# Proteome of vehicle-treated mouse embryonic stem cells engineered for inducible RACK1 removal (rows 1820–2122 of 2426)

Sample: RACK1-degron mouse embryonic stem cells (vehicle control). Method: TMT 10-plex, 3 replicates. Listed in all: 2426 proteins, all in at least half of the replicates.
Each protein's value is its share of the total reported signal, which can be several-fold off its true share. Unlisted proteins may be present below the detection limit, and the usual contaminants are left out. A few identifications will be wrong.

Limk2 LIM domain kinase 2	37 ppm
Rfk Riboflavin kinase	37 ppm
Anapc7 Anaphase-promoting complex subunit 7	37 ppm
Atp13a1 Endoplasmic reticulum transmembrane helix translocase	37 ppm
Ogfod1 Prolyl 3-hydroxylase OGFOD1	37 ppm
Lin7a/Lin7c/Lin7b Protein lin-7 homolog A	37 ppm
Oxct1 Succinyl-CoA:3-ketoacid coenzyme A transferase 1, mitochondrial	36 ppm
Dhx37 RNA helicase	36 ppm
Mnat1 CDK-activating kinase assembly factor MAT1	36 ppm
Itpr3 Inositol 1,4,5-trisphosphate-gated calcium channel ITPR3	36 ppm
Pdxk Pyridoxal kinase	36 ppm
Cip2a Protein CIP2A	36 ppm
Rab2a/Rab2b Ras-related protein Rab-2A	36 ppm
Pus1 Pseudouridylate synthase 1 homolog	36 ppm
Cope Coatomer subunit epsilon	36 ppm
Reps1 RalBP1-associated Eps domain-containing protein 1	36 ppm
Prcc Papillary Renal Cell carcinoma (Translocation-associated)	36 ppm
Smad4 Mothers against decapentaplegic homolog 4	36 ppm
Tpm1 Tropomyosin alpha-1 chain	36 ppm
Nop16 Nucleolar protein 16	36 ppm
Mrps25 Small ribosomal subunit protein mS25	36 ppm
Ankrd28 Serine/threonine-protein phosphatase 6 regulatory ankyrin repeat subunit A	35 ppm
Kif13a Kinesin-like protein KIF13A	35 ppm
Abi1 Abl interactor 1	35 ppm
Tubg1/Tubg2 Tubulin gamma-1 chain	35 ppm
Topbp1 DNA topoisomerase 2-binding protein 1	35 ppm
Acaca Acetyl-CoA carboxylase 1	35 ppm
Abhd10 Palmitoyl-protein thioesterase ABHD10, mitochondrial	35 ppm
Sf3b5 Splicing factor 3B subunit 5	35 ppm
Edf1 Endothelial differentiation-related factor 1	35 ppm
Aven Cell death regulator Aven	35 ppm
Cbr3 Carbonyl reductase [NADPH] 3	35 ppm
Thg1l Probable tRNA(His) guanylyltransferase	34 ppm
Tmed7 Transmembrane emp24 domain-containing protein 7	34 ppm
Kdm5b Lysine-specific demethylase 5B	34 ppm
Prps2 Ribose-phosphate pyrophosphokinase 2	34 ppm
Igbp1/Igbp1b Immunoglobulin-binding protein 1	34 ppm
Get4 Golgi to ER traffic protein 4 homolog	34 ppm
Esrrb/Esrra/Esrrg Steroid hormone receptor ERR2	34 ppm
Knop1 Lysine-rich nucleolar protein 1	34 ppm
Lcmt1 Leucine carboxyl methyltransferase 1	34 ppm
Ubqln1 Ubiquilin-1	34 ppm
Abca13 ATP-binding cassette sub-family A member 13	34 ppm
Mrpl53 Large ribosomal subunit protein mL53	34 ppm
Polr3b DNA-directed RNA polymerase III subunit RPC2	33 ppm
Kpna4 Importin subunit alpha-3	33 ppm
Vapb Vesicle-associated membrane protein-associated protein B	33 ppm
Tlk2 Serine/threonine-protein kinase tousled-like 2	33 ppm
Irf2bpl Probable E3 ubiquitin-protein ligase IRF2BPL	33 ppm
Smarca5/Smarca1 SWI/SNF-related matrix-associated actin-dependent regulator of chromatin subfamily A member 5	33 ppm
Adk Adenosine kinase	33 ppm
Utrn Utrophin	33 ppm
Gtf2i General transcription factor II-I	33 ppm
Znf598 E3 ubiquitin-protein ligase ZNF598	33 ppm
Map4k4/Mink1/Tnik Mitogen-activated protein kinase kinase kinase kinase 4	32 ppm
Vps52 Vacuolar protein sorting-associated protein 52 homolog	32 ppm
Hmga1 High mobility group protein HMG-I/HMG-Y	32 ppm
Lmnb2 Lamin-B2	32 ppm
Tarbp1 tRNA (guanosine(18)-2'-O)-methyltransferase TARBP1	32 ppm
Atp5mj ATP synthase F(0) complex subunit j, mitochondrial	32 ppm
Txlna Alpha-taxilin	32 ppm
Copb2 Coatomer subunit beta'	32 ppm
Rabgap1 Rab GTPase-activating protein 1	32 ppm
Ankrd17 Ankyrin repeat domain-containing protein 17	32 ppm
Nol8 Nucleolar protein 8	32 ppm
Zscan10 Zinc finger and SCAN domain-containing protein 10	32 ppm
Utp15 U3 small nucleolar RNA-associated protein 15 homolog	31 ppm
Taf5 Transcription initiation factor TFIID subunit 5	31 ppm
Tns3 Tensin-3	31 ppm
Top3b DNA topoisomerase 3-beta-1	31 ppm
Faim Fas apoptotic inhibitory molecule 1	31 ppm
Ddx49 Probable ATP-dependent RNA helicase DDX49	31 ppm
Tom1 Target of Myb1 membrane trafficking protein	31 ppm
Atp5if1 ATPase inhibitor, mitochondrial	31 ppm
Dpysl3 Dihydropyrimidinase-related protein 3	30 ppm
Dst Dystonin	30 ppm
Sun1 SUN domain-containing protein 1	30 ppm
Cbl E3 ubiquitin-protein ligase CBL	29 ppm
Coq6 Ubiquinone biosynthesis monooxygenase COQ6, mitochondrial	29 ppm
Tdp1 Tyrosyl-DNA phosphodiesterase 1	29 ppm
Scarb2 Lysosome membrane protein 2	29 ppm
Safb Scaffold attachment factor B1	29 ppm
Pdcd2 Programmed cell death protein 2	29 ppm
Metap2 Methionine aminopeptidase 2	29 ppm
Ak1 Adenylate kinase isoenzyme 1	29 ppm
Clint1 Clathrin interactor 1	29 ppm
Gins4 DNA replication complex GINS protein SLD5	29 ppm
Osbpl9 Oxysterol-binding protein-related protein 9	29 ppm
Arfgap1 ADP-ribosylation factor GTPase-activating protein 1	29 ppm
Ccnh Cyclin-H	28 ppm
Dhrs1 Dehydrogenase/reductase SDR family member 1	28 ppm
Mapre2/Mapre3 Microtubule-associated protein RP/EB family member 2	28 ppm
Cdk12 Cyclin-dependent kinase 12	28 ppm
Zc3h4 Zinc finger CCCH domain-containing protein 4	28 ppm
Chek1 Serine/threonine-protein kinase Chk1	28 ppm
Ppp1r10 Serine/threonine-protein phosphatase 1 regulatory subunit 10	27 ppm
Kif18a Kinesin-like protein KIF18A	27 ppm
Bag4 BAG family molecular chaperone regulator 4	27 ppm
Spag7 Sperm-associated antigen 7	27 ppm
Ppie Peptidyl-prolyl cis-trans isomerase E	27 ppm
Tmsb10/Tmsb4x Thymosin beta-10	27 ppm
Itga5 Integrin alpha-5	27 ppm
Cc2d1b Coiled-coil and C2 domain-containing protein 1B	27 ppm
Prkar1a/Prkar1b cAMP-dependent protein kinase type I-alpha regulatory subunit	27 ppm
Capn1 Calpain-1 catalytic subunit	27 ppm
Dhx8 ATP-dependent RNA helicase DHX8	27 ppm
Toe1 Target of EGR1 protein 1	27 ppm
Znf568 Zinc finger protein 568	27 ppm
Pum2 Pumilio homolog 2	27 ppm
Bard1 BRCA1-associated RING domain protein 1	26 ppm
Tmem201 Transmembrane protein 201	26 ppm
Sinhcaf SIN3-HDAC complex-associated factor	26 ppm
Hnrnpul1 Heterogeneous nuclear ribonucleoprotein U-like protein 1	26 ppm
Ap3s2 AP-3 complex subunit sigma-2	26 ppm
Qki KH domain-containing RNA-binding protein QKI	26 ppm
Dynlt1 Dynein light chain Tctex-type 1	26 ppm
Myo1e Unconventional myosin-Ie	26 ppm
Alyref/Alyref2 THO complex subunit 4	26 ppm
Gnb1/Gnb2 Guanine nucleotide-binding protein G(I)/G(S)/G(T) subunit beta-1	26 ppm
Gabarapl2 Gamma-aminobutyric acid receptor-associated protein-like 2	26 ppm
Crebbp Histone lysine acetyltransferase CREBBP	26 ppm
Flad1 FAD synthase	26 ppm
Scrn2 Secernin-2	26 ppm
Pop4 Ribonuclease P protein subunit p29	26 ppm
Abl2 Tyrosine-protein kinase ABL2	25 ppm
Ythdc2 3'-5' RNA helicase YTHDC2	25 ppm
Spc25 Kinetochore protein Spc25	25 ppm
Pelo Protein pelota homolog	25 ppm
Acat1 Acetyl-CoA acetyltransferase, mitochondrial	25 ppm
Mrpl38 Large ribosomal subunit protein mL38	25 ppm
Psmg1 Proteasome assembly chaperone 1	25 ppm
Epb41l2 Band 4.1-like protein 2	25 ppm
Gnl3l Guanine nucleotide-binding protein-like 3-like protein	25 ppm
Mtif2 Translation initiation factor IF-2, mitochondrial	25 ppm
Dnajc10 DnaJ homolog subfamily C member 10	24 ppm
Mrps28 Small ribosomal subunit protein bS1m	24 ppm
Srsf9 Serine/arginine-rich splicing factor 9	24 ppm
Srgap1/Srgap2/Srgap3 SLIT-ROBO Rho GTPase-activating protein 1	24 ppm
Map7 Ensconsin	24 ppm
Mre11 Double-strand break repair protein MRE11	24 ppm
Gtpbp10 GTP-binding protein 10	24 ppm
Selenoh Selenoprotein H	24 ppm
Tmod3 Tropomodulin-3	24 ppm
Amdhd2 N-acetylglucosamine-6-phosphate deacetylase	24 ppm
Igf2bp2 Insulin-like growth factor 2 mRNA-binding protein 2	24 ppm
Elp5 Elongator complex protein 5	24 ppm
Letm1 Mitochondrial proton/calcium exchanger protein	23 ppm
Tmem33 Transmembrane protein 33	23 ppm
Dock5 Dedicator of cytokinesis protein 5	23 ppm
Uqcrfs1 Cytochrome b-c1 complex subunit Rieske, mitochondrial	23 ppm
Ptpn23 Tyrosine-protein phosphatase non-receptor type 23	23 ppm
Sntb2 Beta-2-syntrophin	23 ppm
Nudt16l1 Tudor-interacting repair regulator protein	23 ppm
Arpc1a Actin-related protein 2/3 complex subunit 1A	23 ppm
Champ1 Chromosome alignment-maintaining phosphoprotein 1	23 ppm
Oxa1l Mitochondrial inner membrane protein OXA1L	23 ppm
Polr2e DNA-directed RNA polymerases I, II, and III subunit RPABC1	22 ppm
Clasp2 CLIP-associating protein 2	22 ppm
Rpf1 Ribosome production factor 1	22 ppm
Pgam5 Serine/threonine-protein phosphatase PGAM5, mitochondrial	22 ppm
Rbm6 RNA binding motif protein 6	22 ppm
Tasor Protein TASOR	22 ppm
Acp6 Lysophosphatidic acid phosphatase type 6	22 ppm
Mrpl13 Large ribosomal subunit protein uL13m	22 ppm
Mrpl47 Large ribosomal subunit protein uL29m	22 ppm
Atad1 Outer mitochondrial transmembrane helix translocase	22 ppm
Stub1 E3 ubiquitin-protein ligase CHIP	22 ppm
Dbnl Drebrin-like protein	22 ppm
Gnpnat1 Glucosamine 6-phosphate N-acetyltransferase	22 ppm
Fanci Fanconi anemia group I protein homolog	22 ppm
Taf6l TAF6-like RNA polymerase II p300/CBP-associated factor-associated factor 65 kDa subunit 6L	21 ppm
Polr2d DNA-directed RNA polymerase II subunit RPB4	21 ppm
Psrc1 Proline/serine-rich coiled-coil protein 1	21 ppm
Supv3l1 ATP-dependent RNA helicase SUPV3L1, mitochondrial	21 ppm
Add3 Gamma-adducin	21 ppm
Thoc2 THO complex subunit 2	21 ppm
Ncor2 Nuclear receptor corepressor 2	20 ppm
Utp18 U3 small nucleolar RNA-associated protein 18 homolog	20 ppm
Coro1b Coronin-1B	20 ppm
Kank2 KN motif and ankyrin repeat domain-containing protein 2	20 ppm
Prim2 DNA primase large subunit	20 ppm
Larp4 La-related protein 4	20 ppm
Ttk Dual specificity protein kinase TTK	20 ppm
Ech1 Delta(3,5)-Delta(2,4)-dienoyl-CoA isomerase, mitochondrial	20 ppm
Napb/Napa Beta-soluble NSF attachment protein	20 ppm
Lrp2 Low-density lipoprotein receptor-related protein 2	20 ppm
Ppm1f Protein phosphatase 1F	20 ppm
Lrrc47 Leucine-rich repeat-containing protein 47	19 ppm
Mtcl1 Microtubule cross-linking factor 1	19 ppm
Atxn3 Ataxin-3	19 ppm
Isy1 Pre-mRNA-splicing factor ISY1 homolog	19 ppm
Mtf2 Metal-response element-binding transcription factor 2	19 ppm
Rps29 Small ribosomal subunit protein uS14	19 ppm
Nsd1 Histone-lysine N-methyltransferase, H3 lysine-36 specific	19 ppm
Mrps30 Large ribosomal subunit protein mL65	19 ppm
Ccnb2 G2/mitotic-specific cyclin-B2	19 ppm
Clasp1 CLIP-associating protein 1	19 ppm
Pfdn6 Prefoldin subunit 6	19 ppm
Hook1 Protein Hook homolog 1	19 ppm
Nsa2 Ribosome biogenesis protein NSA2 homolog	19 ppm
Mia2 Melanoma inhibitory activity protein 2	19 ppm
Hdgfl2 Hepatoma-derived growth factor-related protein 2	19 ppm
Haus6 HAUS augmin-like complex, subunit 6	19 ppm
Pcyt2 Ethanolamine-phosphate cytidylyltransferase	19 ppm
Wdr3 WD repeat-containing protein 3	19 ppm
Ppm1b Protein phosphatase 1B	18 ppm
Nol12 Nucleolar protein 12	18 ppm
Golt1b Vesicle transport protein GOT1B	18 ppm
Pwp2 Periodic tryptophan protein 2 homolog	18 ppm
Polrmt DNA-directed RNA polymerase, mitochondrial	18 ppm
Ndufs1 NADH-ubiquinone oxidoreductase 75 kDa subunit, mitochondrial	18 ppm
Tln2 Talin-2	18 ppm
Mad1l1 Mitotic spindle assembly checkpoint protein MAD1	18 ppm
Ptpn12 Tyrosine-protein phosphatase non-receptor type 12	18 ppm
Ube2z Ubiquitin-conjugating enzyme E2 Z	18 ppm
Brox BRO1 domain-containing protein BROX	18 ppm
Ddx52 Probable ATP-dependent RNA helicase DDX52	18 ppm
Zfr Zinc finger RNA-binding protein	18 ppm
Fam98a Protein FAM98A	18 ppm
Pex10 Peroxisome biogenesis factor 10	18 ppm
Tfg TFG protein	17 ppm
Nop14 Nucleolar protein 14	17 ppm
Adissp Adipose-secreted signaling protein	17 ppm
Ube2m NEDD8-conjugating enzyme Ubc12	17 ppm
Cwc15 Spliceosome-associated protein CWC15 homolog	17 ppm
Larp1 La-related protein 1	17 ppm
Pc Pyruvate carboxylase, mitochondrial	17 ppm
Hax1 HCLS1-associated protein X-1	17 ppm
Ddx50 ATP-dependent RNA helicase DDX50	17 ppm
Dnm2/Dnm1 Dynamin-2	17 ppm
Slc39a7 Zinc transporter SLC39A7	17 ppm
Ptk7 Inactive tyrosine-protein kinase 7	17 ppm
Ecsit Evolutionarily conserved signaling intermediate in Toll pathway, mitochondrial	17 ppm
Tonsl Tonsoku-like protein	17 ppm
Aldh4a1 Delta-1-pyrroline-5-carboxylate dehydrogenase, mitochondrial	16 ppm
Ccar2 Cell cycle and apoptosis regulator protein 2	16 ppm
Tra2b Transformer-2 protein homolog beta	16 ppm
Cdh1 Cadherin-1	16 ppm
Pcnt Pericentrin	16 ppm
Arglu1 Arginine and glutamate-rich protein 1	16 ppm
Pbk Lymphokine-activated killer T-cell-originated protein kinase	16 ppm
Bub1b Mitotic checkpoint serine/threonine-protein kinase BUB1 beta	16 ppm
Rdh11 Retinol dehydrogenase 11	16 ppm
Cpsf6 Cleavage and polyadenylation specificity factor subunit 6	16 ppm
Frg1 Protein FRG1	16 ppm
Fam76b Protein FAM76B	16 ppm
Bckdk Branched-chain alpha-ketoacid dehydrogenase kinase	15 ppm
Golgb1 Golgin B1	15 ppm
Myo9b Unconventional myosin-IXb	15 ppm
Kgd4 Alpha-ketoglutarate dehydrogenase component 4	15 ppm
Sorl1 Sortilin-related receptor	15 ppm
Hddc2 5'-deoxynucleotidase HDDC2	15 ppm
Plcg2 1-phosphatidylinositol 4,5-bisphosphate phosphodiesterase gamma-2	15 ppm
Rbbp6 E3 ubiquitin-protein ligase RBBP6	15 ppm
Pgls 6-phosphogluconolactonase	15 ppm
Ttc5 Tetratricopeptide repeat protein 5	15 ppm
Znf354c Zinc finger protein 354C	14 ppm
Tk1 Thymidine kinase, cytosolic	14 ppm
Mrpl2 Large ribosomal subunit protein uL2m	14 ppm
Xab2 Pre-mRNA-splicing factor SYF1	14 ppm
Psip1/Hdgfl3 PC4 and SFRS1-interacting protein	14 ppm
Mapk8/Mapk10/Mapk9 Mitogen-activated protein kinase 8	14 ppm
Rad21/Rad21l1 Double-strand-break repair protein rad21 homolog	14 ppm
Cirbp Cold-inducible RNA-binding protein	14 ppm
Myof Myoferlin	14 ppm
Scp2 Sterol carrier protein 2	14 ppm
Wnk1/Wnk3 Serine/threonine-protein kinase WNK1	14 ppm
Mri1 Methylthioribose-1-phosphate isomerase	14 ppm
Gle1 mRNA export factor GLE1	14 ppm
Fth1 Ferritin heavy chain	14 ppm
Ints2 Integrator complex subunit 2	14 ppm
Srsf7 Serine/arginine-rich splicing factor 7	14 ppm
Raly RNA-binding protein Raly	14 ppm
Nae1 NEDD8-activating enzyme E1 regulatory subunit	14 ppm
Brca1 Breast cancer type 1 susceptibility protein homolog	14 ppm
Map2k7 Dual specificity mitogen-activated protein kinase kinase 7	14 ppm
Brd4/Brd3 Bromodomain-containing protein 4	13 ppm
Aldoc Fructose-bisphosphate aldolase C	13 ppm
Renbp N-acylglucosamine 2-epimerase	13 ppm
Lsm12 Protein LSM12	13 ppm
Papss1 Bifunctional 3'-phosphoadenosine 5'-phosphosulfate synthase 1	13 ppm
Usp39 Ubiquitin carboxyl-terminal hydrolase 39	13 ppm
Maea E3 ubiquitin-protein transferase MAEA	13 ppm
Dda1 DET1- and DDB1-associated protein 1	13 ppm
Ccdc12 Coiled-coil domain-containing protein 12	13 ppm
Nploc4 Nuclear protein localization protein 4 homolog	13 ppm
Rex2 Reduced expression 2	13 ppm
H1-3/H1-6 Histone H1.3	13 ppm
Lmna Prelamin-A/C	13 ppm
Ybx3 Y-box-binding protein 3	13 ppm
Uhrf1 E3 ubiquitin-protein ligase UHRF1	13 ppm
Mtx1 Metaxin-1	13 ppm
Septin9 Septin-9	13 ppm
Rpl37 Large ribosomal subunit protein eL37	13 ppm
Ints1 Integrator complex subunit 1	13 ppm
Akt2 RAC-beta serine/threonine-protein kinase	13 ppm
Gosr2 Golgi SNAP receptor complex member 2	13 ppm
Gmppa Mannose-1-phosphate guanylyltransferase regulatory subunit alpha	13 ppm
Cnot3 CCR4-NOT transcription complex subunit 3	13 ppm
Pcnp PEST proteolytic signal-containing nuclear protein	13 ppm
Sec61a1/Sec61a2 Protein transport protein Sec61 subunit alpha isoform 1	13 ppm
Spag9 C-Jun-amino-terminal kinase-interacting protein 4	13 ppm
Vcpip1 Deubiquitinating protein VCPIP1	13 ppm